## Glycine max Formyltetrahydrofolate synthetase (GLYMA_10G293800) [I1LFG6]

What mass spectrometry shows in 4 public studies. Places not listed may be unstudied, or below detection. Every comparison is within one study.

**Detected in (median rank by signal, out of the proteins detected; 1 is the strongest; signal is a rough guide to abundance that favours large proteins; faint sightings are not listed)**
• radicle; no. 150 of 3100 (1 study)
• tofu; no. 120 of 1300 (1 study)
• root; no. 1000 of 5500 (1 study)
• leaf; no. 1800 of 7200 (1 study)